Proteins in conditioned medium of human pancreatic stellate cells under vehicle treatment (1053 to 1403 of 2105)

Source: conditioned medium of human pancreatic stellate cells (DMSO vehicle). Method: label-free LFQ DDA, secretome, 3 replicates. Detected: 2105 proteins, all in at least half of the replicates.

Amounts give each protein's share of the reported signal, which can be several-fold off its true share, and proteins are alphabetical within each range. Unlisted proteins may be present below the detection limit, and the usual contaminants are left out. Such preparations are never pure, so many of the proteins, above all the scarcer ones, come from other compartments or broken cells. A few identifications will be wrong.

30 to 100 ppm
gene_name	name	known_location
ABI1	Abl interactor 1	cytoplasm and nucleus
ACOT7	Cytosolic acyl coenzyme A thioester hydrolase	cytoplasm and cytosol
ADAM10	Disintegrin and metalloproteinase domain-containing protein 10	cell membrane and Golgi
ADAMTS2	A disintegrin and metalloproteinase with thrombospondin motifs 2	secreted and extracellular space
ADK	Adenosine kinase	nucleus and cytoplasm
ADM	Pro-adrenomedullin	secreted
ADSL	Adenylosuccinate lyase	
AHNAK2	Protein AHNAK2	nucleus
AIFM1	Apoptosis-inducing factor 1, mitochondrial	mitochondrion and cytoplasm
AIMP2	Aminoacyl tRNA synthase complex-interacting multifunctional protein 2	cytoplasm and cytosol
AK2	Adenylate kinase 2, mitochondrial	mitochondrion
AKR1C2	Aldo-keto reductase family 1 member C2	cytoplasm and cytosol
ALDH1A1	Aldehyde dehydrogenase 1A1	cytoplasm and cytosol
ALYREF	THO complex subunit 4	nucleus and cytoplasm
AMPD2	AMP deaminase 2	
ANXA4	Annexin A4	zymogen granule membrane
APLP2	Amyloid beta precursor like protein 2	cell membrane and nucleus
ARPC1A	Actin-related protein 2/3 complex subunit 1A	cytoplasm and cytoskeleton
ASNS	Asparagine synthetase [glutamine-hydrolyzing]	
ASPH	Aspartyl/asparaginyl beta-hydroxylase	endoplasmic reticulum and sarcoplasmic reticulum membrane
ATP1A1	Sodium/potassium-transporting ATPase subunit alpha-1	cell membrane and basolateral cell membrane
BAX	Apoptosis regulator BAX	mitochondrion and cytoplasm
BIN1	Myc box-dependent-interacting protein 1	nucleus and cytoplasm
BLVRA	Biliverdin reductase A	cytoplasm and cytosol
BLVRB	Flavin reductase (NADPH)	cytoplasm
BOLA2	BolA-like protein 2	cytoplasm and nucleus
BZW2	eIF5-mimic protein 1	cytoplasm
C1QBP	Complement component 1 Q subcomponent-binding protein, mitochondrial	mitochondrion and nucleus
CAB39	Calcium-binding protein 39	cytoplasm
CARM1	Histone-arginine methyltransferase CARM1	nucleus and cytoplasm
CAT	Catalase	peroxisome
CAVIN2	Caveolae-associated protein 2	cytoplasm and cytosol
CAVIN3	Caveolae-associated protein 3	cytoplasm and membrane
CBR3	Carbonyl reductase [NADPH] 3	cytoplasm
CCDC50	Coiled-coil domain-containing protein 50	cytoplasm
CDC42	Cell division control protein 42 homolog	cell membrane and cytoplasm
CDH13	Cadherin-13	cell membrane and cytoplasm
CDH2	Cadherin-2	cell membrane and sarcolemma
CHCHD2/CHCHD2P9	Coiled-coil-helix-coiled-coil-helix domain-containing protein 2	nucleus and mitochondrion
CHID1	Chitinase domain-containing protein 1	secreted and lysosome
CHMP4B	Charged multivesicular body protein 4b	cytoplasm and cytosol
CIAO1	Probable cytosolic iron-sulfur protein assembly protein CIAO1	cytoplasm
CIAPIN1	Anamorsin	cytoplasm and nucleus
CKAP4	Cytoskeleton-associated protein 4	endoplasmic reticulum and cell membrane
CMBL	Carboxymethylenebutenolidase homolog	cytoplasm and cytosol
COPS7A	COP9 signalosome complex subunit 7a	cytoplasm and nucleus
COX6B1	Cytochrome c oxidase subunit 6B1	mitochondrion
CPQ	Carboxypeptidase Q	endoplasmic reticulum and Golgi
CSF1	Macrophage colony-stimulating factor 1	cell membrane and secreted
CSNK2B	Casein kinase II subunit beta	nucleus
DCTN3	Dynactin subunit 3	cytoplasm and cytoskeleton
DCTN4	Dynactin subunit 4	cytoplasm and cytoskeleton
DDAH2	Putative hydrolase DDAH2	cytoplasm and mitochondrion
DFFA	DNA fragmentation factor subunit alpha	cytoplasm
DLD	Dihydrolipoyl dehydrogenase, mitochondrial	mitochondrion and nucleus
DNASE2	Deoxyribonuclease-2-alpha	lysosome
DNM2	Dynamin-2	cytoplasm and cytoskeleton
DPYSL3	Dihydropyrimidinase-related protein 3	cytoplasm and cell projection
DYNC1LI1	Cytoplasmic dynein 1 light intermediate chain 1	cytoplasm and chromosome
DYNC1LI2	Cytoplasmic dynein 1 light intermediate chain 2	cytoplasm and cytoskeleton
DYNLRB1	Dynein light chain roadblock-type 1	cytoplasm and cytoskeleton
ECPAS	Proteasome adapter and scaffold protein ECM29	endoplasmic reticulum and endosome
EFHD2	EF-hand domain-containing protein D2	membrane raft
EIF4A2	Eukaryotic initiation factor 4A-II	
EIF4G2	Eukaryotic translation initiation factor 4 gamma 2	
EIF5	Eukaryotic translation initiation factor 5	cytoplasm
ENAH	Protein enabled homolog	cytoplasm and cytoskeleton
ENDOD1	Endonuclease domain-containing 1 protein	secreted
ENSA	Alpha-endosulfine	cytoplasm
ERAP1	Endoplasmic reticulum aminopeptidase 1	endoplasmic reticulum
ERH	Enhancer of rudimentary homolog	nucleus
EWSR1	RNA-binding protein EWS	nucleus and cytoplasm
EXTL2	Exostosin-like 2	endoplasmic reticulum and secreted
FAM120A	Constitutive coactivator of PPAR-gamma-like protein 1	cytoplasm and cell membrane
FAP	Prolyl endopeptidase FAP	cell surface and cell membrane
FNTA	Protein farnesyltransferase/geranylgeranyltransferase type-1 subunit alpha	
FUCA2	Plasma alpha-L-fucosidase	secreted
FUS	RNA-binding protein FUS	nucleus
GAPVD1	GTPase-activating protein and VPS9 domain-containing protein 1	membrane and endosome
GBA1	Lysosomal acid glucosylceramidase	lysosome
GBF1	Golgi-specific brefeldin A-resistance guanine nucleotide exchange factor 1	Golgi and endoplasmic reticulum
GET3	ATPase GET3	cytoplasm and endoplasmic reticulum
GFPT2	Glutamine--fructose-6-phosphate aminotransferase [isomerizing] 2	
GFUS	GDP-L-fucose synthase	
GGCT	Gamma-glutamylcyclotransferase	
GIPC1	PDZ domain-containing protein GIPC1	cytoplasm and membrane
GLA	Alpha-galactosidase A	lysosome
GLB1	Beta-galactosidase	lysosome and cytoplasm
GLUL	Glutamine synthetase	cytoplasm and cytosol
GM2A	Ganglioside GM2 activator	lysosome
GNB2	Guanine nucleotide-binding protein G(I)/G(S)/G(T) subunit beta-2	cytoplasm and perinuclear region
GNPDA1	Glucosamine-6-phosphate deaminase 1	cytoplasm
GOPC	Golgi-associated PDZ and coiled-coil motif-containing protein	cytoplasm and Golgi
GRHPR	Glyoxylate reductase/hydroxypyruvate reductase	
GRWD1	Glutamate-rich WD repeat-containing protein 1	nucleus and nucleolus
GSTM2	Glutathione S-transferase Mu 2	cytoplasm
GSTT2B/GSTT2	Glutathione S-transferase theta-2B	cytoplasm and cytosol
H6PD	GDH/6PGL endoplasmic bifunctional protein	endoplasmic reticulum
HERC4	Probable E3 ubiquitin-protein ligase HERC4	cytoplasm and cytosol
HMGB1/HMGB1P1	High mobility group protein B1	nucleus and chromosome
HNRNPA3	Heterogeneous nuclear ribonucleoprotein A3	nucleus
HNRNPH3	Heterogeneous nuclear ribonucleoprotein H3	nucleus
HNRNPR	Heterogeneous nuclear ribonucleoprotein R	nucleus and microsome
HNRNPUL2	Heterogeneous nuclear ribonucleoprotein U-like protein 2	nucleus
HSPA13	Heat shock 70 kDa protein 13	microsome and endoplasmic reticulum
HYPK	Huntingtin-interacting protein K	nucleus and cytoplasm
ICAM1	Intercellular adhesion molecule 1	membrane
IFI30	Gamma-interferon-inducible lysosomal thiol reductase	secreted and lysosome
IGF2	Insulin-like growth factor 2	secreted
IGF2BP2	Insulin-like growth factor 2 mRNA-binding protein 2	nucleus and cytoplasm
ILK	Scaffold protein ILK	cell junction and focal adhesion
INF2	Inverted formin-2	cytoplasm and perinuclear region
IRGQ	Immunity-related GTPase family Q protein	lysosome and cytoplasmic vesicle
ITGB1	Integrin beta-1	cell membrane and cell projection
ITM2B	Integral membrane protein 2B	Golgi and cell membrane
ITSN1	Intersectin-1	endomembrane system and synapse
JPT2	Jupiter microtubule associated homolog 2	cytoplasm and nucleus
KCTD12	BTB/POZ domain-containing protein KCTD12	presynaptic cell membrane and postsynaptic cell membrane
KPNA3	Importin subunit alpha-4	cytoplasm and nucleus
KPNA6/KPNA5	Importin subunit alpha-7	
L3HYPDH	Trans-3-hydroxy-L-proline dehydratase	
LAMA5	Laminin subunit alpha-5	secreted and extracellular space
LARP1	La-related protein 1	cytoplasm and cytoplasmic granule
LIMS3	LIM and senescent cell antigen-like-containing domain protein	
LMAN2	Vesicular integral-membrane protein VIP36	endoplasmic reticulum and Golgi
LYPLA1	Acyl-protein thioesterase 1	cytoplasm and cell membrane
MAN2A1	Alpha-mannosidase 2	Golgi
MAP1LC3B/MAP1LC3B2	Microtubule-associated protein 1 light chain 3 beta	cytoplasmic vesicle and autophagosome membrane
MEMO1	Protein MEMO1	
MINPP1	Multiple inositol polyphosphate phosphatase 1	endoplasmic reticulum and secreted
MTDH	Protein LYRIC	endoplasmic reticulum and nucleus
MXRA8	Matrix remodeling-associated protein 8	cell membrane and cell junction
MYOF	Myoferlin	cell membrane and nucleus
NAXE	NAD(P)H-hydrate epimerase	mitochondrion and secreted
NDRG1	Protein NDRG1	cytoplasm and cytosol
NEK9	Serine/threonine-protein kinase Nek9	cytoplasm and nucleus
NOTCH3	Neurogenic locus notch homolog protein 3	cell membrane and nucleus
NUDCD1	NudC domain-containing protein 1	cytoplasm and nucleus
NUDT21	Cleavage and polyadenylation specificity factor subunit 5	nucleus and cytoplasm
NXN	Nucleoredoxin	cytoplasm and cytosol
OLFML3	Olfactomedin-like protein 3	secreted
OSBP	Oxysterol-binding protein 1	cytoplasm and cytosol
OXSR1	Serine/threonine-protein kinase OSR1	cytoplasm
PAIP1	Polyadenylate-binding protein-interacting protein 1	cytoplasm
PDGFRA	Platelet-derived growth factor receptor alpha	cell membrane and cell projection
PFAS	Phosphoribosylformylglycinamidine synthase	cytoplasm
PFDN1	Prefoldin subunit 1	
PFDN5	Prefoldin subunit 5	nucleus and cytoplasm
PFDN6	Prefoldin subunit 6	
PHGDH	D-3-phosphoglycerate dehydrogenase	
PITPNA	Phosphatidylinositol transfer protein alpha isoform	cytoplasm and nucleus
PLAUR	Urokinase plasminogen activator surface receptor	cell membrane and cell projection
PLTP	Phospholipid transfer protein	secreted and nucleus
POFUT1	GDP-fucose protein O-fucosyltransferase 1	endoplasmic reticulum
POGLUT3	Protein O-glucosyltransferase 3	endoplasmic reticulum
PPIL1	Peptidyl-prolyl cis-trans isomerase-like 1	nucleus
PPM1F	Protein phosphatase 1F	
PPME1	Protein phosphatase methylesterase 1	
PPP3R1	Calcineurin subunit B type 1	cytoplasm and cytosol
PSMB8	Proteasome subunit beta type-8	cytoplasm and nucleus
PTPN1	Tyrosine-protein phosphatase non-receptor type 1	endoplasmic reticulum
PTPN11	Tyrosine-protein phosphatase non-receptor type 11	cytoplasm and nucleus
PYCARD	Apoptosis-associated speck-like protein containing a CARD	cytoplasm and inflammasome
QDPR	Dihydropteridine reductase	
RAC1/RAC3	Ras-related C3 botulinum toxin substrate 1	cell membrane and melanosome
RBM3	RNA-binding protein 3	nucleus and cytoplasm
RBM8A	RNA-binding protein 8A	nucleus and cytoplasm
RBMX/RBMXL1	RNA-binding motif protein, X chromosome	nucleus
RPE/RPEL1	Ribulose-phosphate 3-epimerase	
RPL29	Large ribosomal subunit protein eL29	cytoplasm
RPL36	Large ribosomal subunit protein eL36	cytoplasm and cytosol
RPS27L	Ribosomal protein eS27-like	
RRAGC/RRAGD	Ras-related GTP-binding protein C	cytoplasm and nucleus
RRAS2	Ras-related protein R-Ras2	cell membrane and Golgi
S100A10	Protein S100-A10	
SAE1	SUMO-activating enzyme subunit 1	nucleus
SEC23IP	SEC23-interacting protein	cytoplasmic vesicle and copii-coated vesicle membrane
SF3B1	Splicing factor 3B subunit 1	nucleus
SF3B2	Splicing factor 3B subunit 2	nucleus
SGTA	Small glutamine-rich tetratricopeptide repeat-containing protein alpha	cytoplasm and nucleus
SIAE	Sialate O-acetylesterase	lysosome and cytoplasm
SLC3A2	Amino acid transporter heavy chain SLC3A2	apical cell membrane and cell membrane
SMAP	Small acidic protein	
SNRNP70	U1 small nuclear ribonucleoprotein 70 kDa	nucleus and nucleoplasm
SNRPA	U1 small nuclear ribonucleoprotein A	nucleus
SNRPD3	Small nuclear ribonucleoprotein Sm D3	cytoplasm and cytosol
SNRPF	Small nuclear ribonucleoprotein F	cytoplasm and cytosol
SNRPG/SNRPGP15	Small nuclear ribonucleoprotein G	cytoplasm and cytosol
SNX1	Sorting nexin-1	endosome membrane and Golgi
SNX2	Sorting nexin-2	early endosome membrane and cell projection
SORD	Sorbitol dehydrogenase	mitochondrion and cell projection
SPATS2L	SPATS2-like protein	cytoplasm and nucleus
SPECC1L	Cytospin-A	cytoplasm and cytoskeleton
SRP14	Signal recognition particle 14 kDa protein	cytoplasm
SRP72	Signal recognition particle subunit SRP72	cytoplasm and endoplasmic reticulum
SRPX	Sushi repeat-containing protein SRPX	cell surface
SSC5D	Soluble scavenger receptor cysteine-rich domain-containing protein SSC5D	secreted and cytoplasm
STAM	Signal transducing adapter molecule 1	cytoplasm and early endosome membrane
STAT3	Signal transducer and activator of transcription 3	cytoplasm and nucleus
STAU1	Double-stranded RNA-binding protein Staufen homolog 1	cytoplasm and rough endoplasmic reticulum
STXBP1	Syntaxin-binding protein 1	cytoplasm and cytosol
SUGT1	Protein SGT1 homolog	cytoplasm and nucleus
TAF15	TATA-binding protein-associated factor 2N	nucleus and cytoplasm
TIGAR	Fructose-2,6-bisphosphatase TIGAR	cytoplasm and nucleus
TIPRL	TIP41-like protein	cytoplasm
TJP1	Tight junction protein 1	cell membrane and cell junction
TNFAIP6	Tumor necrosis factor-inducible gene 6 protein	secreted
TOM1	Target of Myb1 membrane trafficking protein	cytoplasm and endosome membrane
TP53BP1	TP53-binding protein 1	nucleus and chromosome
TPR	Nucleoprotein TPR	nucleus and nuclear pore complex
TRIP10	Cdc42-interacting protein 4	cytoplasm and cytoskeleton
TRIP6	Thyroid receptor-interacting protein 6	cytoplasm and cytoskeleton
TWSG1	Twisted gastrulation protein homolog 1	secreted
TXLNA	Alpha-taxilin	
U2AF2	Splicing factor U2AF 65 kDa subunit	nucleus
UBA2	SUMO-activating enzyme subunit 2	cytoplasm and nucleus
UBA6	Ubiquitin-like modifier-activating enzyme 6	
UBAP2L	Ubiquitin-associated protein 2-like	nucleus and chromosome
UBE2I	SUMO-conjugating enzyme UBC9	nucleus and cytoplasm
UBE2M	NEDD8-conjugating enzyme Ubc12	
UBQLN1	Ubiquilin-1	cytoplasm and nucleus
UROD	Uroporphyrinogen decarboxylase	cytoplasm and cytosol
USP15	Ubiquitin carboxyl-terminal hydrolase 15	cytoplasm and nucleus
UTRN	Utrophin	postsynaptic cell membrane and cytoplasm
VAPA	Vesicle-associated membrane protein-associated protein A	endoplasmic reticulum and cell membrane
VEGFC	Vascular endothelial growth factor C	secreted
VTA1	Vacuolar protein sorting-associated protein VTA1 homolog	cytoplasm and endosome membrane
WDR44	WD repeat-containing protein 44	cytoplasm and cytosol
YAP1	Transcriptional coactivator YAP1	cytoplasm and nucleus
YBX3	Y-box-binding protein 3	cytoplasm and nucleus
YKT6	Synaptobrevin homolog YKT6	cytoplasm and cytosol

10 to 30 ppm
gene	description	known_location
AAMDC	Mth938 domain-containing protein	cytoplasm
ACACA	Acetyl-CoA carboxylase 1	cytoplasm and cytosol
ACP1	Low molecular weight phosphotyrosine protein phosphatase	cytoplasm
ADRM1	Proteasomal ubiquitin receptor ADRM1	cytoplasm and nucleus
AFAP1	Actin filament-associated protein 1	cytoplasm and cytoskeleton
AKR7A2	Aflatoxin B1 aldehyde reductase member 2	mitochondrion and Golgi
AKT1	RAC-alpha serine/threonine-protein kinase	cytoplasm and nucleus
AKT1S1	Proline-rich AKT1 substrate 1	cytoplasm and cytosol
ALAD	Delta-aminolevulinic acid dehydratase	cytoplasm and cytosol
ANGPT1	Angiopoietin-1	secreted
ANXA11	Annexin A11	cytoplasm and melanosome
AP2S1	AP-2 complex subunit sigma	cell membrane and membrane
ARHGAP17	Rho GTPase-activating protein 17	membrane and cytoplasm
ARHGDIB	Rho GDP-dissociation inhibitor 2	cytoplasm and cytosol
ATP1B3	Sodium/potassium-transporting ATPase subunit beta-3	apical cell membrane and basolateral cell membrane
ATP6AP2	Renin receptor	endoplasmic reticulum and lysosome
ATP6V1C1	V-type proton ATPase subunit C 1	cytoplasmic vesicle and secretory vesicle
BID	BH3-interacting domain death agonist	cytoplasm and mitochondrion
BTF3L4	Transcription factor BTF3 homolog 4	
BUB3	Mitotic checkpoint protein BUB3	nucleus and chromosome
COL18A1	Collagen alpha-1(XVIII) chain	secreted and extracellular space
COL5A3	Collagen alpha-3(V) chain	secreted and extracellular space
CPA4	Carboxypeptidase A4	secreted
CPE	Carboxypeptidase E	cytoplasmic vesicle and secretory vesicle
CRKL	Crk-like protein	
CRYAB	Alpha-crystallin B chain	cytoplasm and nucleus
CRYZ	Quinone oxidoreductase	cytoplasm
CS	Citrate synthase, mitochondrial	mitochondrion
CUL2	Cullin-2	nucleus
DDX19A/DDX19B	ATP-dependent RNA helicase DDX19A	cytoplasm and nucleus
DIAPH1	Protein diaphanous homolog 1	cell membrane and cell projection
DNAJA1	DnaJ homolog subfamily A member 1	membrane and cytoplasm
DNAJB11	DnaJ homolog subfamily B member 11	endoplasmic reticulum
DNAJC8	DnaJ homolog subfamily C member 8	nucleus
DPP9	Dipeptidyl peptidase 9	cytoplasm and cytosol
DUSP3	Dual specificity protein phosphatase 3	nucleus and cytoplasm
DYNLT1	Dynein light chain Tctex-type 1	Golgi and cytoplasm
EFTUD2	116 kDa U5 small nuclear ribonucleoprotein component	nucleus
EIF1	Eukaryotic translation initiation factor 1	cytoplasm
EIF4E	Eukaryotic translation initiation factor 4E	cytoplasm and p-body
ELAVL1	ELAV-like protein 1	cytoplasm and nucleus
ENO2	Gamma-enolase	cytoplasm and cell membrane
EPS8	Epidermal growth factor receptor kinase substrate 8	cytoplasm and cell cortex
EXOSC2	Exosome complex component RRP4	
FAM114A1	Protein NOXP20	cytoplasm
FAM98A	Protein FAM98A	
FBLIM1	Filamin-binding LIM protein 1	cell junction and focal adhesion
FKBP14	Peptidyl-prolyl cis-trans isomerase FKBP14	endoplasmic reticulum
GMPPB	Mannose-1-phosphate guanylyltransferase catalytic subunit beta	cytoplasm
H1-5	Histone H1.5	nucleus and chromosome
HMGA2	High mobility group protein HMGI-C	nucleus
IDE	Insulin-degrading enzyme	cytoplasm and cytosol
IFI16	Gamma-interferon-inducible protein 16	nucleus and cytoplasm
IPO4	Importin-4	cytoplasm and nucleus
ITGA5	Integrin alpha-5	cell membrane and cell junction
KHDRBS1	KH domain-containing, RNA-binding, signal transduction-associated protein 1	nucleus and cytoplasm
LACTB2	Endoribonuclease LACTB2	mitochondrion
LAMTOR5	Ragulator complex protein LAMTOR5	lysosome and cytoplasm
LMNB2	Lamin-B2	nucleus
LRPAP1	Alpha-2-macroglobulin receptor-associated protein	rough endoplasmic reticulum lumen and endoplasmic reticulum
MAMDC2	MAM domain-containing protein 2	secreted and extracellular space
MAP2K1	Dual specificity mitogen-activated protein kinase kinase 1	cytoplasm and cytoskeleton
MAP2K2	Dual specificity mitogen-activated protein kinase kinase 2	cytoplasm and membrane
MAPK3	Mitogen-activated protein kinase 3	cytoplasm and nucleus
MEAK7	MTOR-associated protein MEAK7	membrane and cytoplasm
METAP2	Methionine aminopeptidase 2	cytoplasm
MMP3	Stromelysin-1	secreted and extracellular space
MRI1	Methylthioribose-1-phosphate isomerase	nucleus and cytoplasm
MYCBP	c-Myc-binding protein	cytoplasm and nucleus
MYL1/MYL3	Myosin light chain 1/3, skeletal muscle isoform	
MYL9	Myosin regulatory light polypeptide 9	cytoplasm and cytoskeleton
MYO1C	Unconventional myosin-Ic	cytoplasm and nucleus
NAA25	N-alpha-acetyltransferase 25, NatB auxiliary subunit	cytoplasm
NAA50	N-alpha-acetyltransferase 50	cytoplasm and nucleus
NDUFAB1	Acyl carrier protein, mitochondrial	mitochondrion
NECAP2	Adaptin ear-binding coat-associated protein 2	cytoplasmic vesicle and clathrin-coated vesicle membrane
NENF	Neudesin	secreted and extracellular space
NLN	Neurolysin, mitochondrial	mitochondrion and cytoplasm
NSUN2	RNA cytosine C(5)-methyltransferase NSUN2	nucleus and nucleolus
NT5C2	Cytosolic purine 5'-nucleotidase	cytoplasm and cytosol
PAAF1	Proteasomal ATPase-associated factor 1	
PBDC1	Protein PBDC1	
PDCD6	Programmed cell death protein 6	endoplasmic reticulum and cytoplasmic vesicle
PDCL3	Phosducin-like protein 3	cytoplasm and perinuclear region
PIK3IP1	Phosphoinositide-3-kinase-interacting protein 1	cell membrane
PITHD1	PITH domain-containing protein 1	cytoplasm
PPM1G	Protein phosphatase 1G	cytoplasm and membrane
PPP2R5D/PPP2R5C	Serine/threonine-protein phosphatase 2A 56 kDa regulatory subunit delta isoform	cytoplasm and nucleus
PREPL	Prolyl endopeptidase-like	cytoplasm and cytosol
PRPF19	Pre-mRNA-processing factor 19	nucleus and nucleoplasm
PSMD10	26S proteasome non-ATPase regulatory subunit 10	cytoplasm and nucleus
PSMF1	Proteasome inhibitor PI31 subunit	cytoplasm and endoplasmic reticulum
PUF60	Poly(U)-binding-splicing factor PUF60	nucleus
RAB1B	Ras-related protein Rab-1B	cytoplasm and membrane
RAB4A	Ras-related protein Rab-4A	membrane and cytoplasm
RABGGTA	Geranylgeranyl transferase type-2 subunit alpha	
RABGGTB	Geranylgeranyl transferase type-2 subunit beta	
RECQL	ATP-dependent DNA helicase Q1	nucleus
RIDA	2-iminobutanoate/2-iminopropanoate deaminase	cytoplasm and nucleus
RPS29	Small ribosomal subunit protein uS14	cytoplasm and cytosol
SDF2	Stromal cell-derived factor 2	secreted
SH3GL1	Endophilin-A2	cytoplasm and early endosome membrane
SKIC2	Superkiller complex protein 2	nucleus and cytoplasm
SKIC3	Superkiller complex protein 3	cytoplasm and nucleus
SKIC8	Superkiller complex protein 8	nucleus and cytoplasm
SNRPE	Small nuclear ribonucleoprotein E	cytoplasm and cytosol
SNX9	Sorting nexin-9	cytoplasmic vesicle membrane and cell membrane
SRSF6	Serine/arginine-rich splicing factor 6	nucleus
SWAP70	Switch-associated protein 70	cytoplasm and cell membrane
SYNC	Syncoilin	cytoplasm and perinuclear region
TIAL1	Nucleolysin TIAR	nucleus and cytoplasm
TNS1	Tensin-1	cell surface and cell junction
TRIOBP	TRIO and F-actin-binding protein	nucleus and cytoplasm
UBL5	Ubiquitin-like protein 5	cytoplasm and nucleus
UBLCP1	Ubiquitin-like domain-containing CTD phosphatase 1	nucleus
UNC45A	Protein unc-45 homolog A	cytoplasm and perinuclear region
USP7	Ubiquitin carboxyl-terminal hydrolase 7	nucleus and cytoplasm
UXS1	UDP-glucuronic acid decarboxylase 1	Golgi
WDFY1	WD repeat and FYVE domain-containing protein 1	early endosome
WDR77	Methylosome protein WDR77	nucleus and cytoplasm